# NCOA1 Nuclear receptor coactivator 1 in Homo sapiens

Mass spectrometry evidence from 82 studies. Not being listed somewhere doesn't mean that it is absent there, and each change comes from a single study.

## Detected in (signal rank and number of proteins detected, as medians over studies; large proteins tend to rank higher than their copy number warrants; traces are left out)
- RC-K8 cells; no. 2300 of 7800 (1 study)
- dental pulp stem cells; no. 2100 of 4400 (1 study)
- blood outgrowth endothelial cells; no. 3300 of 8300 (1 study)
- liver endothelial cells; no. 3400 of 8400 (1 study)
- dentate gyrus; no. 2600 of 4900 (1 study)
- iPSC-derived retinal pigment epithelium; no. 3400 of 7600 (1 study)
- endothelial colony forming cells; no. 3700 of 8300 (1 study)
- HUVEC; no. 3800 of 8500 (1 study)
- choroid plexus organoids; no. 3300 of 6300 (1 study)
- COR-L24 cells; no. 3900 of 8500 (1 study)
- cardiac endothelial cells; no. 4000 of 8400 (1 study)
- PANC-1 cells; no. 4200 of 8400 (1 study)
- Merkel cell carcinoma xenograft tumor (Homo sapiens with Mus musculus); no. 4800 of 11000 (1 study)
- skin tumor; no. 3800 of 6500 (1 study)
- medulloblastoma; no. 4200 of 8200 (1 study)
- D283 Med cells; no. 4600 of 9600 (1 study)
- medulloblastoma tumor; no. 4300 of 8300 (1 study)
- KBM-7 cells; no. 4100 of 7500 (1 study)
- aortic endothelial cells; no. 4500 of 8600 (1 study)
- U2OS cells; no. 4600 of 8700 (1 study)
- brain endothelial cells; no. 4600 of 8500 (1 study)
- K562 cells; no. 4500 of 8100 (3 studies, 2400 to 5000)
- lung endothelial cells; no. 4700 of 8500 (1 study)
- kidney endothelial cells; no. 4900 of 8500 (1 study)
- induced neurons; no. 4700 of 7800 (2 studies, 2700 to 6700)
- MDA-MB-231 cells; no. 4700 of 7900 (2 studies, 4400 to 5100)
- SH-SY5Y cells; no. 5200 of 9400 (2 studies, 4000 to 6400)
- tumor; no. 4300 of 6200 (1 study)
- HEK293 cells; no. 4900 of 8000 (6 studies, 3700 to 5100)
- lymphoma cell lines; no. 5300 of 9100 (1 study)
- CD34+ hematopoietic stem/progenitor cells; no. 4600 of 7000 (1 study)
- Flp-In T-REx 293 cells; no. 5100 of 8300 (1 study)
- NCI-H929 cells; no. 5100 of 8500 (1 study)
- HEK293T cells; no. 4900 of 7600 (5 studies, 3300 to 6500)
- 1321N1 cells; no. 5900 of 11000 (1 study)
- iPSC-derived neural cells; no. 5200 of 8300 (1 study)
- melanoma cells; no. 5000 of 7400 (1 study)
- hESC-derived organoids; no. 4900 of 7200 (1 study)
- TT cells; no. 5300 of 8100 (1 study)
- NALM-6 cells; no. 5500 of 8100 (1 study)
- MDA-MB-468 cells; no. 6400 of 11000 (1 study)
- LS180 cells; no. 6400 of 11000 (1 study)
- LNCaP cells; no. 6000 of 8800 (1 study)
- HCT116 cells; no. 7000 of 11000 (1 study)
- SK-MEL-28 cells; no. 7300 of 11000 (1 study)
- iPSC-derived cardiomyocytes; no. 7600 of 11000 (1 study)

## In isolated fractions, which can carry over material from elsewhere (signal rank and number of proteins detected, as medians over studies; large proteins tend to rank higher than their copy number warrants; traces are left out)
- Jurkat cells, extracellular vesicles; no. 590 of 4600 (1 study)

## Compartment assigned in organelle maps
- nucleus; U2OS cells, NCI-H1568 cells, NCI-H1975 cells, NCI-H2009 cells
- nucleosol; HCC827 cells, NCI-H322 cells

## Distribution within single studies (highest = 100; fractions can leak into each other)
- soft tissue cancer cell lines 100, bone cancer cell lines 96, haematopoietic and lymphoid cancer cell lines 81, central nervous system cancer cell lines 76, down to thyroid cancer cells 36
- HCC1187 cells 100, HCC1569 cells 88, HCC70 cells 76, HCC1937 cells 61, down to LCC2 cells 44
- MDA-MB-157 cells 100, HCC1419 cells 87, BT-20 cells 67, CAL-51 cells 63, down to MCF7 cells 43
- KARPAS-45 cells 100, P12-ICHIKAWA cells 55, HPB-ALL cells 44, COG-LL-332h cells 41, down to MN-60 cells 13
- COR-L24 cells 100, TT cells 50, SU.86.86 cells 9, KYSE-270 cells 3

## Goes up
- human A375 melanoma cells; vemurafenib (24 h) vs untreated: 1.7x (n=3)
- cultured human cells; FBL knockdown vs scrambled control, 96 h: 1.6x (n=3)
- human HFFF-TERT fibroblasts; MG132 (from 2 h after infection) vs no MG132, in vaccinia virus infection at 12 h: 1.3x (n=3)
- human hiPSC-derived Ngn2-induced neurons vs human hiPSCs; Ngn2-induced neurons (18 days) vs hiPSCs: 8x (n=2)
- H9 human embryonic stem cells differentiating into induced neurons by NGN2 induction; day 1 vs day 0 of neuronal differentiation: 2.3x (n=2)
- H9 human embryonic stem cells differentiating into induced neurons by NGN2 induction; day 2 vs day 0 of neuronal differentiation: 3x (n=2)
- H9 human embryonic stem cells differentiating into induced neurons by NGN2 induction; day 4 vs day 0 of neuronal differentiation: 3.1x (n=2)
- H9 human embryonic stem cells differentiating into induced neurons by NGN2 induction; day 6 vs day 0 of neuronal differentiation: 2.9x (n=2); this study has 3 more such comparisons
- human KOLF2.1J iPSCs differentiated into neurons in culture; day 3 of neuronal differentiation vs undifferentiated iPSCs: 3.1x (n=5)
- human KOLF2.1J iPSCs differentiated into neurons in culture; day 7 of neuronal differentiation vs undifferentiated iPSCs: 2.3x (n=5)
- human KOLF2.1J iPSCs differentiated into neurons in culture; day 10 of neuronal differentiation vs undifferentiated iPSCs: 1.9x (n=5)
- human KOLF2.1J iPSCs differentiated into neurons in culture; day 14 of neuronal differentiation vs undifferentiated iPSCs: 1.8x (n=5); this study has 2 more such comparisons
- immortalized human KM155C25 skeletal muscle satellite cells; differentiation day 1 (24 h) vs proliferating myoblasts (day -1): 1.4x (n=3)
- immortalized human KM155C25 skeletal muscle satellite cells; differentiation day 2 (48 h) vs proliferating myoblasts (day -1): 1.7x (n=3)
- immortalized human KM155C25 skeletal muscle satellite cells; differentiation day 3 (72 h) vs proliferating myoblasts (day -1): 1.6x (n=3)
- immortalized human KM155C25 skeletal muscle satellite cells; differentiation day 4 (96 h) vs proliferating myoblasts (day -1): 1.4x (n=3)
- hSYN1::dTomato-positive cells FACS-sorted from telencephalic organoids grown from human H9 dual reporter stem cells; day 120 vs day 40 in hSYN1::dTomato+ neurons: 1.5x (n=3)
- human ReNcell neural stem cells differentiated into neurons; day 3 vs day 0 of neuronal induction, 2D culture: 1.8x (n=2)
- human ReNcell neural stem cells differentiated into neurons; day 8 vs day 0 of neuronal induction, 2D culture: 1.4x (n=2)
- human ReNcell neural stem cells differentiated into neurons; day 3 vs day 0 of neuronal induction, 3D culture: 1.5x (n=2)
- human SH-SY5Y neuroblastoma cells; differentiated vs undifferentiated, wild type: 9.2x (n=3)
- human naive pluripotent stem cells differentiated in 2D culture toward trophectoderm; 2% DMSO vs N2B27 medium without DMSO: 2.1x

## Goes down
- human HEK293 cells; BI03058451 (1 µM, 24 h) vs DMSO: 1.4x (n=3)
- human HEK293 cells; cycloheximide (100 µg/ml, 24 h) vs DMSO: 1.4x (n=3)
- human HEK293 cells; CC-885 (1 µM, 24 h) vs DMSO: 1.4x (n=3)
- human HEK293T cells; NDUFS2 knockout vs wild type: 2x (n=3)
- human HEK293T cells; MG132 vs DMSO in cysteine-free medium: 1.8x (n=4)
- human HMC3 microglial cells; narciclasine (24 h) vs DMSO: 5.6x (n=3)
- human HMC3 microglial cells; Torin2 (24 h) vs DMSO: 4.7x (n=3)
- day-12 induced neurons derived from human H9 embryonic stem cells; ATG12 knockout vs wild type: 1.4x (n=3)
- human Ff-I01 iPSCs differentiated into hepatocyte-like cells in 2D culture; day 17 of differentiation vs day 0 iPSCs: 2.9x (n=2)
- human K562 chronic myeloid leukemia cells and their imatinib-resistant derivative ImR; imatinib-resistant ImR vs parental K562, both drug-free: 1.7x (n=4)
- human SH-SY5Y neuroblastoma cells; differentiation for 10 days vs undifferentiated, wild type: 1.7x (n=3)

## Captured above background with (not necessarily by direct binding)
- streptavidin pull-downs of biotinylated proteins from human A375 melanoma cells expressing miniTurbo-tagged SOX10 vs streptavidin pull-downs of biotinylated proteins from human A375 melanoma cells expressing nuclear-localized miniTurbo; N-terminal miniTurbo-SOX10 pull-down vs NLS-miniTurbo control: quantified only in mT-SOX10 (n=3)
- BioID streptavidin pull-downs of BirA*-GR from human Flp-In T-REx 293 cells vs streptavidin pull-downs of BirA* control from human Flp-In T-REx 293 cells; BirA*-GR pull-down vs BirA* alone, both with dexamethasone: quantified only in GR Dex (n=2)
- streptavidin pull-downs from human HEK293T cells transiently expressing BirA* fusion proteins; HDAC1-BirA* pull-down vs BirA*-NLS: 2.4x (n=3)
- streptavidin pull-downs from human HEK293T cells transiently expressing BirA* fusion proteins; BirA*-PHF21A pull-down vs BirA*-NLS: 2.8x (n=3)
- streptavidin pull-downs of biotinylated proteins from human HEK293T cells expressing BioID-Myc constructs; BioID-Myc-EYA4 pull-down vs BioID-Myc alone: 6.3x (n=4)
- streptavidin pull-downs of biotinylated proteins from human HEK293T cells expressing miniTurbo fusions; NRF2 E79Q miniTurbo pull-down vs NLS-miniTurbo control: quantified only in NRF2 E79Q (n=3)
- streptavidin pull-downs of biotinylated proteins from human HEK293T cells expressing miniTurbo fusions; MAFG miniTurbo pull-down (DMSO) vs NLS-miniTurbo control: 7.7x (n=2)
- streptavidin pull-downs of biotinylated proteins from human HEK293T cells expressing miniTurbo fusions; ZNF746 miniTurbo pull-down (DMSO) vs NLS-miniTurbo control: quantified only in ZNF746 DMSO (n=3)
- ChIP pull-downs of crosslinked chromatin from human Jurkat cells; MYB ChIP vs IgG ChIP, both dTAG-treated: quantified only in dTAG MYB (n=4)
- neutravidin pull-downs of biotinylated proteins from human NB4 cells expressing BirA ligase; C/EBPα p42-BirA vs BirA alone: 68x (n=8)
- neutravidin pull-downs of biotinylated proteins from human NB4 cells expressing BirA ligase; C/EBPα p30-BirA vs BirA alone: 18x (n=4)
- BioID proximity-labelled proteins from human T-REx HEK293 cells; NS2A BioID vs negative control: 4.2x (n=3)
- streptavidin pull-downs from human U2OS cell lines stably expressing TurboID constructs; TurboID-PML 3MAS mutant vs TurboID alone: quantified only in PML 3MAS (n=3)
- streptavidin pull-downs from human U2OS cell lines stably expressing TurboID constructs; TurboID-PML wild type vs TurboID alone, both with arsenic trioxide: quantified only in PML WT ATO (n=3)
- streptavidin pull-downs from human U2OS cells expressing myc-BirA* constructs; myc-BirA*-TLE1 proximity labelling vs myc-BirA* alone: quantified only in TLE1 bait (n=2)
- streptavidin pull-downs from human U2OS cells expressing myc-BirA* constructs; myc-BirA*-TLE3 proximity labelling vs myc-BirA* alone: quantified only in TLE3 bait (n=2)
- RIME chromatin pull-downs from human VCaP cells; AR pull-down vs normal rabbit serum control pull-down, both with DHT for 2 h: quantified only in AR DMSO DHT (n=3)

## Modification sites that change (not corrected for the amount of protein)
- K625 acetylation (Q15788): human HAP1 cells; MS-275 (3 µM, 24 h) vs untreated: 1.3x lower (n=3)
- K755 acetylation (Q15788): human HAP1 cells; MS-275 (3 µM, 24 h) vs untreated: 1.3x lower (n=3)
- K96 acetylation (Q15788): human HAP1 cells; MS-275 (3 µM, 24 h) vs untreated: 1.5x lower (n=3)
- S22 phosphorylation (Q15788): human cardiac myocytes (HCM) in culture; 10% serum (10 min) vs untreated: 1.6x lower (n=4)
- S22 phosphorylation (Q15788): human DLD-1 cells; 10% serum (10 min) vs untreated: 2x lower (n=4)
- S569 phosphorylation (Q15788): human NCI-H358 lung cancer cells; MRTX1257 (72 h) vs DMSO: 1.9x higher (n=4)
- S569 phosphorylation (Q15788): human pluripotent stem cells differentiating into cerebral organoids; 8 days vs 0 min of differentiation: 1.8x higher (n=4)
- S698 phosphorylation (Q15788): human PANC-1 pancreatic carcinoma cells; vvDD-IL2 vaccinia virus infection vs mock: 1.9x lower (n=4)
- S698 phosphorylation (Q15788): human SH-SY5Y neuroblastoma cells, serum-starved for 4 h; insulin (10 nM, 15 min) vs unstimulated: 2.1x higher (n=5)